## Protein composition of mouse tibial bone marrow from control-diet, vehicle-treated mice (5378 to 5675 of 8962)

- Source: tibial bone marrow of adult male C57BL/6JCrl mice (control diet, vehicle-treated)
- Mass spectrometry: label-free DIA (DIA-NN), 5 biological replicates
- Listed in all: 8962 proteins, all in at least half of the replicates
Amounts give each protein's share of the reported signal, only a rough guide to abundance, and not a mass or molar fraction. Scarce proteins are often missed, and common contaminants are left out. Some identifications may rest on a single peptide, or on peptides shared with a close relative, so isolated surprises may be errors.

Ecm1 (Extracellular matrix protein 1): 3.8 ppm; Abitram (Protein Abitram): 3.8 ppm; Os9 (Protein OS-9): 3.8 ppm; Cdc42ep4 (Cdc42 effector protein 4): 3.8 ppm; Fcn1 (Ficolin-1): 3.8 ppm; Dlgap4 (Disks large-associated protein 4): 3.8 ppm; Ago1 (Protein argonaute-1): 3.8 ppm; Ddx55 (ATP-dependent RNA helicase DDX55): 3.8 ppm; Matk (Megakaryocyte-associated tyrosine-protein kinase): 3.8 ppm; Ldb1 (LIM domain-binding protein 1): 3.8 ppm; Ppip5k2 (Inositol hexakisphosphate and diphosphoinositol-pentakisphosphate kinase 2): 3.8 ppm; Tbc1d24 (TBC1 domain family member 24): 3.8 ppm; Cep170 (Centrosomal protein of 170 kDa): 3.8 ppm; Ifngr1 (Interferon gamma receptor 1): 3.8 ppm; Dusp12 (Dual specificity protein phosphatase 12): 3.8 ppm; Wrnip1 (ATPase WRNIP1): 3.8 ppm; Otud6b (Deubiquitinase OTUD6B): 3.8 ppm; Recql (ATP-dependent DNA helicase Q1): 3.8 ppm; Med9 (Mediator of RNA polymerase II transcription subunit 9): 3.8 ppm; Dmxl2 (DmX-like protein 2): 3.8 ppm; Hacd4 (Very-long-chain (3R)-3-hydroxyacyl-CoA dehydratase 4): 3.8 ppm; Reep4 (Receptor expression-enhancing protein 4): 3.8 ppm; Brpf1 (Peregrin): 3.8 ppm; Iigp1c (Interferon inducible GTPase 1C): 3.8 ppm, detected in 4 of 5; Iglc1 (Immunoglobulin lambda constant 1): 3.8 ppm; Mrpl48 (Mitochondrial ribosomal protein L48): 3.8 ppm.
Chd9 (Chromodomain-helicase-DNA-binding protein 9): 3.8 ppm, detected in 4 of 5; Mfn2 (Mitofusin-2): 3.8 ppm; Top3b (DNA topoisomerase 3-beta-1): 3.8 ppm; Nemp1 (Nuclear envelope integral membrane protein 1): 3.8 ppm; Atm (Serine-protein kinase ATM): 3.8 ppm; Micu2 (Calcium uptake protein 2, mitochondrial): 3.8 ppm; Gpx8 (Probable glutathione peroxidase 8): 3.8 ppm; Ighv14-2 (Immunoglobulin heavy variable 14-2): 3.8 ppm; Col3a1 (Collagen alpha-1(III) chain): 3.8 ppm; Zfyve27 (Protrudin): 3.7 ppm; Sirt1 (NAD-dependent protein deacetylase sirtuin-1): 3.7 ppm; C4bpa (C4b-binding protein): 3.7 ppm; N4bp2l1 (NEDD4-binding protein 2-like 1): 3.7 ppm; Prc1 (Protein regulator of cytokinesis 1): 3.7 ppm; Slc44a1 (Choline transporter-like protein): 3.7 ppm; Agap3 (Arf-GAP with GTPase, ANK repeat and PH domain-containing protein 3): 3.7 ppm; Med29 (Mediator of RNA polymerase II transcription subunit 29): 3.7 ppm; Csf2ra (Granulocyte-macrophage colony-stimulating factor receptor subunit alpha): 3.7 ppm; Becn1 (Beclin-1): 3.7 ppm; Ect2 (Protein ECT2): 3.7 ppm; Fkbp11 (Peptidyl-prolyl cis-trans isomerase FKBP11): 3.7 ppm; Tppp3 (Tubulin polymerization-promoting protein family member 3): 3.7 ppm, detected in 4 of 5; Sirt7 (NAD-dependent protein deacetylase sirtuin-7): 3.7 ppm; Tmem223 (Transmembrane protein 223): 3.7 ppm; Med23 (Mediator of RNA polymerase II transcription subunit 23): 3.7 ppm; Nsd2 (Histone-lysine N-methyltransferase NSD2): 3.7 ppm.
Coq10a (Coenzyme Q10A): 3.7 ppm; Igkv9-120 (Immunoglobulin kappa chain variable 9-120): 3.7 ppm, detected in 4 of 5; Hddc2 (5'-deoxynucleotidase HDDC2): 3.7 ppm; Cdk17 (Cyclin-dependent kinase 17): 3.7 ppm; Haus5 (HAUS augmin-like complex subunit 5): 3.7 ppm; Prkx (cAMP-dependent protein kinase catalytic subunit PRKX): 3.7 ppm; Ascc2 (Activating signal cointegrator 1 complex subunit 2): 3.7 ppm; Fyco1 (FYVE and coiled-coil domain-containing protein 1): 3.7 ppm; Kmt2b (Histone-lysine N-methyltransferase 2B): 3.7 ppm; Setd7 (Histone-lysine N-methyltransferase SETD7): 3.7 ppm; Cstdc5 (Cystatin domain containing 5): 3.7 ppm; Slc12a9 (Solute carrier family 12 member 9): 3.7 ppm; Elf4 (ETS-related transcription factor Elf-4): 3.7 ppm; Kalrn (Kalirin): 3.7 ppm; Sqstm1 (Sequestosome-1): 3.7 ppm; Ipo8 (Importin-8): 3.7 ppm; Coq8a (Atypical kinase COQ8A, mitochondrial): 3.7 ppm; Chd1 (Chromodomain-helicase-DNA-binding protein 1): 3.7 ppm; Dxo (Decapping nuclease): 3.7 ppm; Mrps18b (Small ribosomal subunit protein mS40): 3.7 ppm; Phf8 (Histone lysine demethylase PHF8): 3.7 ppm; Timmdc1 (Complex I assembly factor TIMMDC1, mitochondrial): 3.7 ppm; Txnip (Thioredoxin-interacting protein): 3.7 ppm; Uxt (Protein UXT): 3.7 ppm; Kif23 (Kinesin-like protein KIF23): 3.7 ppm; Cript (Cysteine-rich PDZ-binding protein): 3.7 ppm.
Rnf130 (E3 ubiquitin-protein ligase RNF130): 3.7 ppm; Pak1 (non-specific serine/threonine protein kinase): 3.6 ppm; Pdk2 ([Pyruvate dehydrogenase (acetyl-transferring)] kinase isozyme 2, mitochondrial): 3.6 ppm; Derl2 (Derlin-2): 3.6 ppm, detected in 4 of 5; Haus2 (HAUS augmin-like complex subunit 2): 3.6 ppm; Ahnak2 (AHNAK nucleoprotein 2): 3.6 ppm; Znf830 (Zinc finger protein 830): 3.6 ppm; St3gal2 (CMP-N-acetylneuraminate-beta-galactosamide-alpha-2,3-sialyltransferase 2): 3.6 ppm; Rreb1 (Ras-responsive element-binding protein 1): 3.6 ppm; Taf2 (Transcription initiation factor TFIID subunit 2): 3.6 ppm; Brd1 (Bromodomain-containing protein 1): 3.6 ppm; Dnajc17 (DnaJ homolog subfamily C member 17): 3.6 ppm; Zftraf1 (Zinc finger TRAF-type-containing protein 1): 3.6 ppm; Mocs3 (Adenylyltransferase and sulfurtransferase MOCS3): 3.6 ppm; Haus8 (HAUS augmin-like complex subunit 8): 3.6 ppm; Med4 (Mediator of RNA polymerase II transcription subunit 4): 3.6 ppm; Gimap9 (GTPase IMAP family member 9): 3.6 ppm; Ncdn (Neurochondrin): 3.6 ppm; Mgl2 (Macrophage galactose N-acetyl-galactosamine specific lectin 2): 3.6 ppm; Cox7c (Cytochrome c oxidase subunit 7C, mitochondrial): 3.6 ppm; Ctu1 (Cytoplasmic tRNA 2-thiolation protein 1): 3.6 ppm; Mthfs (5-formyltetrahydrofolate cyclo-ligase): 3.6 ppm; Tnnt1 (Troponin T, slow skeletal muscle): 3.6 ppm, detected in 4 of 5; Slc12a6 (Solute carrier family 12 member 6): 3.6 ppm; Nefl (Neurofilament light polypeptide): 3.6 ppm, detected in 3 of 5; Herc2 (E3 ubiquitin-protein ligase HERC2): 3.6 ppm.
Clec4a (C-type lectin domain family 4 member A): 3.6 ppm; Dnaja4 (DnaJ homolog subfamily A member 4): 3.6 ppm; Ssh2 (Protein phosphatase Slingshot homolog 2): 3.6 ppm; Aven (Cell death regulator Aven): 3.6 ppm; Ripk2 (Receptor-interacting serine/threonine-protein kinase 2): 3.6 ppm; Gatc (Glutamyl-tRNA(Gln) amidotransferase subunit C, mitochondrial): 3.6 ppm; Nfatc2ip (NFATC2-interacting protein): 3.6 ppm; Thada (tRNA (32-2'-O)-methyltransferase regulator THADA): 3.6 ppm; Anapc5 (Anaphase-promoting complex subunit 5): 3.6 ppm; Bnip3l (BCL2/adenovirus E1B 19 kDa protein-interacting protein 3-like): 3.6 ppm; Sumf2 (Inactive C-alpha-formylglycine-generating enzyme 2): 3.6 ppm; Zmym2 (Zinc finger MYM-type protein 2): 3.6 ppm; Cox15 (Heme A synthase COX15): 3.6 ppm; Irf9 (Interferon regulatory factor 9): 3.6 ppm; Emc10 (ER membrane protein complex subunit 10): 3.6 ppm; Uckl1 (Uridine-cytidine kinase-like 1): 3.6 ppm; Tinf2 (TERF1-interacting nuclear factor 2): 3.6 ppm; Man1b1 (Endoplasmic reticulum mannosyl-oligosaccharide 1,2-alpha-mannosidase): 3.5 ppm; Tmem38b (Trimeric intracellular cation channel type B): 3.5 ppm; Cfhr4 (Complement factor H-related 4): 3.5 ppm; Pex39 (Peroxisomal biogenesis factor 39): 3.5 ppm; Gpatch8 (G patch domain-containing protein 8): 3.5 ppm; Lilrb4a (Leukocyte immunoglobulin-like receptor subfamily B member 4A): 3.5 ppm; Gimap1 (GTPase, IMAP family member 1): 3.5 ppm; Fitm1 (Fat storage-inducing transmembrane protein 1): 3.5 ppm, detected in 3 of 5; Ankrd22 (Ankyrin repeat domain-containing protein 22): 3.5 ppm.
Mea1 (Male-enhanced antigen 1): 3.5 ppm; Mospd3 (Motile sperm domain-containing protein 3): 3.5 ppm; Ace (Angiotensin-converting enzyme): 3.5 ppm; Niban3 (Niban apoptosis regulator 3): 3.5 ppm; Tor1a (Torsin-1A): 3.5 ppm; Mmab (Corrinoid adenosyltransferase MMAB): 3.5 ppm; Ube2b (Ubiquitin-conjugating enzyme E2 B): 3.5 ppm; Myoz2 (Myozenin-2): 3.5 ppm, detected in 4 of 5; Pafah2 (Platelet-activating factor acetylhydrolase 2, cytoplasmic): 3.5 ppm; Cnot7 (CCR4-NOT transcription complex subunit 7): 3.5 ppm; Synpo (Synaptopodin): 3.5 ppm; Zfyve1 (Zinc finger FYVE domain-containing protein 1): 3.5 ppm; Parp10 (Protein mono-ADP-ribosyltransferase PARP10): 3.5 ppm; Snx30 (Sorting nexin-30): 3.5 ppm; Gstt3 (Glutathione S-transferase theta-3): 3.5 ppm; Dennd4c (DENN domain-containing protein 4C): 3.5 ppm; Usp46 (Ubiquitin carboxyl-terminal hydrolase 46): 3.5 ppm; Spag7 (Sperm-associated antigen 7): 3.5 ppm; Rbmx2 (RNA-binding motif protein, X-linked 2): 3.5 ppm; Ddx24 (ATP-dependent RNA helicase DDX24): 3.5 ppm; H2-T24 (Histocompatibility 2, T region locus 24): 3.5 ppm; Uvssa (UV-stimulated scaffold protein A): 3.5 ppm; Paxip1 (PAX-interacting protein 1): 3.5 ppm; Cemip2 (Cell surface hyaluronidase): 3.5 ppm; Asb1 (Ankyrin repeat and SOCS box protein 1): 3.5 ppm; Wwp1 (NEDD4-like E3 ubiquitin-protein ligase WWP1): 3.5 ppm.
Rfx2 (DNA-binding protein RFX2): 3.4 ppm; Ubn1 (Ubinuclein-1): 3.4 ppm; Stx6 (Syntaxin-6): 3.4 ppm; Slco2b1 (Solute carrier organic anion transporter family member 2B1): 3.4 ppm; Kdsr (3-ketodihydrosphingosine reductase): 3.4 ppm; Mrps16 (Small ribosomal subunit protein bS16m): 3.4 ppm; Ppfibp2 (Liprin-beta-2): 3.4 ppm; Scamp1 (Secretory carrier-associated membrane protein 1): 3.4 ppm; Arhgap42 (Rho GTPase-activating protein 42): 3.4 ppm, detected in 3 of 5; Gse1 (Genetic suppressor element 1): 3.4 ppm; Ptpn18 (Tyrosine-protein phosphatase non-receptor type 18): 3.4 ppm; Ubr3 (E3 ubiquitin-protein ligase UBR3): 3.4 ppm; Pip4p2 (Type 2 phosphatidylinositol 4,5-bisphosphate 4-phosphatase): 3.4 ppm; Sdr39u1 (Epimerase family protein SDR39U1): 3.4 ppm; Pcolce (Procollagen C-endopeptidase enhancer 1): 3.4 ppm; Slain2 (SLAIN motif-containing protein 2): 3.4 ppm; Thtpa (Thiamine-triphosphatase): 3.4 ppm; Tmppe (Transmembrane protein with metallophosphoesterase domain): 3.4 ppm; Prorp (Mitochondrial ribonuclease P catalytic subunit): 3.4 ppm; P2ry1 (P2Y purinoceptor 1): 3.4 ppm, detected in 4 of 5; Krt18 (Keratin, type I cytoskeletal 18): 3.4 ppm; Pdlim2 (PDZ and LIM domain protein 2): 3.4 ppm; Mrpl30 (Large ribosomal subunit protein uL30m): 3.4 ppm; Vps37c (Vacuolar protein sorting-associated protein 37C): 3.4 ppm; Coq3 (Ubiquinone biosynthesis O-methyltransferase, mitochondrial): 3.4 ppm; Lmcd1 (LIM and cysteine-rich domains protein 1): 3.4 ppm.
Cyld (Ubiquitin carboxyl-terminal hydrolase CYLD): 3.4 ppm; Znf668 (Zinc finger protein 668): 3.4 ppm; Elf1 (ETS-related transcription factor Elf-1): 3.4 ppm; Wdr13 (WD repeat-containing protein 13): 3.4 ppm; Abcc4 (ATP-binding cassette sub-family C member 4): 3.4 ppm; rp9 (Retinitis pigmentosa 9 protein homolog): 3.4 ppm; Bst2 (Bone marrow stromal antigen 2): 3.4 ppm; Ccdc90b (Coiled-coil domain-containing protein 90B, mitochondrial): 3.4 ppm; Ighv5-17 (Immunoglobulin heavy variable 5-17): 3.4 ppm, detected in 4 of 5; Ddx59 (Probable ATP-dependent RNA helicase DDX59): 3.4 ppm; Snip1 (Smad nuclear-interacting protein 1): 3.4 ppm; Supt7l (STAGA complex 65 subunit gamma): 3.4 ppm; Orc2 (Origin recognition complex subunit 2): 3.4 ppm; Chmp6 (Charged multivesicular body protein 6): 3.4 ppm; Angel2 (Protein angel homolog 2): 3.4 ppm; Gle1 (mRNA export factor GLE1): 3.4 ppm; Chst12 (Carbohydrate sulfotransferase 12): 3.4 ppm; Yipf5 (Protein YIPF5): 3.3 ppm; Haus6 (HAUS augmin-like complex, subunit 6): 3.3 ppm; Pold4 (DNA polymerase delta subunit 4): 3.3 ppm; Atg4a (Cysteine protease ATG4A): 3.3 ppm; Topbp1 (DNA topoisomerase 2-binding protein 1): 3.3 ppm; Cacna2d1 (Voltage-dependent calcium channel subunit alpha-2/delta-1): 3.3 ppm; Akap9 (A kinase anchor protein 9): 3.3 ppm; Mink1 (non-specific serine/threonine protein kinase): 3.3 ppm; Sardh (Sarcosine dehydrogenase, mitochondrial): 3.3 ppm, detected in 4 of 5.
Bcl2 (Apoptosis regulator Bcl-2): 3.3 ppm; Ppp4r3b (Serine/threonine-protein phosphatase 4 regulatory subunit 3B): 3.3 ppm; Sppl2b (Signal peptide peptidase-like 2B): 3.3 ppm; Erg28 (Ergosterol biosynthetic protein 28 homolog): 3.3 ppm; Ablim1 (Actin-binding LIM protein 1): 3.3 ppm; Cog3 (Conserved oligomeric Golgi complex subunit 3): 3.3 ppm; Ap1s3 (AP-1 complex subunit sigma-3): 3.3 ppm, detected in 3 of 5; Galnt7 (N-acetylgalactosaminyltransferase 7): 3.3 ppm; Armcx3 (Armadillo repeat-containing X-linked protein 3): 3.3 ppm; Dsn1 (Kinetochore-associated protein DSN1 homolog): 3.3 ppm; Marveld1 (MARVEL domain-containing protein 1): 3.3 ppm; Mcm10 (Protein MCM10 homolog): 3.3 ppm; Gnl3l (Guanine nucleotide-binding protein-like 3-like protein): 3.3 ppm; Kat6a (Histone acetyltransferase KAT6A): 3.3 ppm; Mknk1 (MAP kinase-interacting serine/threonine-protein kinase 1): 3.3 ppm; Asdurf (Asnsd1 upstream reading frame): 3.3 ppm; Atg16l1 (Autophagy-related protein 16-1): 3.3 ppm; L2hgdh (L-2-hydroxyglutarate dehydrogenase, mitochondrial): 3.3 ppm; Bloc1s1 (Biogenesis of lysosome-related organelles complex 1 subunit 1): 3.3 ppm; C1s1 (Complement C1s-1 subcomponent): 3.3 ppm; Brd8 (Bromodomain-containing protein 8): 3.3 ppm; Rsbn1l (Round spermatid basic protein 1-like): 3.3 ppm; Gimap5 (GTPase IMAP family member 5): 3.3 ppm; Dapk3 (Death-associated protein kinase 3): 3.3 ppm; Ppcs (Phosphopantothenate--cysteine ligase): 3.3 ppm; Pdk4 ([Pyruvate dehydrogenase (acetyl-transferring)] kinase isozyme 4, mitochondrial): 3.3 ppm, detected in 4 of 5.
Cd79b (B-cell antigen receptor complex-associated protein beta chain): 3.3 ppm; Ubtd1 (Ubiquitin domain-containing protein 1): 3.3 ppm, detected in 4 of 5; Mrps26 (Small ribosomal subunit protein mS26): 3.3 ppm; Rabl3 (Rab-like protein 3): 3.3 ppm; Nol12 (Nucleolar protein 12): 3.3 ppm; Rab38 (Ras-related protein Rab-38): 3.3 ppm; Slc30a7 (Zinc transporter 7): 3.3 ppm; Trmt1 (tRNA (guanine(26)-N(2))-dimethyltransferase): 3.3 ppm; Rptor (Regulatory associated protein of MTOR, complex 1): 3.3 ppm; Coa7 (Cytochrome c oxidase assembly factor 7): 3.3 ppm; C1qc (Complement C1q subcomponent subunit C): 3.3 ppm; Lsm10 (U7 snRNA-associated Sm-like protein LSm10): 3.2 ppm; Sdf2 (Stromal cell-derived factor 2): 3.2 ppm; Vps50 (Syndetin): 3.2 ppm; Pfn2 (Profilin-2): 3.2 ppm; Klhl9 (Kelch-like protein 9): 3.2 ppm; Borcs6 (BLOC-1-related complex subunit 6): 3.2 ppm; Cmc2 (COX assembly mitochondrial protein 2 homolog): 3.2 ppm; Hmmr (Hyaluronan mediated motility receptor): 3.2 ppm; Tlk1 (Serine/threonine-protein kinase tousled-like 1): 3.2 ppm; Fbxo6 (F-box only protein 6): 3.2 ppm; Pacc1 (Proton-activated chloride channel): 3.2 ppm; Tbc1d10c (Carabin): 3.2 ppm; Polr3c (DNA-directed RNA polymerase III subunit RPC3): 3.2 ppm; Smarcal1 (SWI/SNF-related matrix-associated actin-dependent regulator of chromatin subfamily A-like protein 1): 3.2 ppm; Uvrag (UV radiation resistance-associated protein): 3.2 ppm.
Cd14 (Monocyte differentiation antigen CD14): 3.2 ppm; Ttc5 (Tetratricopeptide repeat protein 5): 3.2 ppm; Pex3 (Peroxisomal biogenesis factor 3): 3.2 ppm; Igkv6-13 (Immunoglobulin kappa variable 6-13): 3.2 ppm; Kmt5a ([histone H4]-lysine(20) N-methyltransferase): 3.2 ppm; Brd7 (Bromodomain containing 7): 3.2 ppm; Tmem9b (Transmembrane protein 9B): 3.2 ppm; Rpf1 (Ribosome production factor 1): 3.2 ppm; Ly6e (Lymphocyte antigen 6E): 3.2 ppm; Trabd (TraB domain-containing protein): 3.2 ppm; Casp9 (Caspase-9): 3.2 ppm; Gpr182 (G protein-coupled receptor 182): 3.2 ppm; Tmtc3 (Protein O-mannosyl-transferase TMTC3): 3.2 ppm; Malt1 (Mucosa-associated lymphoid tissue lymphoma translocation protein 1 homolog): 3.2 ppm; P4ha1 (Prolyl 4-hydroxylase subunit alpha-1): 3.2 ppm; Uhrf2 (E3 ubiquitin-protein ligase UHRF2): 3.2 ppm; Q8C708 (Transmembrane protein C16orf54 homolog): 3.2 ppm; Smpd2 (Sphingomyelin phosphodiesterase 2): 3.2 ppm; Maip1 (m-AAA protease-interacting protein 1, mitochondrial): 3.2 ppm; Gga3 (ADP-ribosylation factor-binding protein GGA3): 3.2 ppm; Dgcr8 (Microprocessor complex subunit DGCR8): 3.2 ppm; Setx (Probable helicase senataxin): 3.2 ppm; Dph5 (Diphthine methyl ester synthase): 3.2 ppm; Ehmt2 (Euchromatic histone lysine N-methyltransferase 2): 3.2 ppm; Enpp3 (Ectonucleotide pyrophosphatase/phosphodiesterase family member 3): 3.2 ppm; Stx16 (Syntaxin-16): 3.2 ppm.
Ccdc88c (Protein Daple): 3.1 ppm; Rabl2 (Rab-like protein 2A): 3.1 ppm, detected in 4 of 5; Cyp51a1 (Lanosterol 14-alpha demethylase): 3.1 ppm; Usb1 (U6 snRNA phosphodiesterase 1): 3.1 ppm; Tfcp2 (Alpha-globin transcription factor CP2): 3.1 ppm; Nck2 (Cytoplasmic protein NCK2): 3.1 ppm; Zbtb8os (Protein archease): 3.1 ppm; Slc25a16 (Solute carrier family 25 member 16): 3.1 ppm; Mmgt1 (ER membrane protein complex subunit 5): 3.1 ppm; Ccr3 (Probable C-C chemokine receptor type 3): 3.1 ppm; Tfb1m (Dimethyladenosine transferase 1, mitochondrial): 3.1 ppm; Deptor (DEP domain-containing mTOR-interacting protein): 3.1 ppm.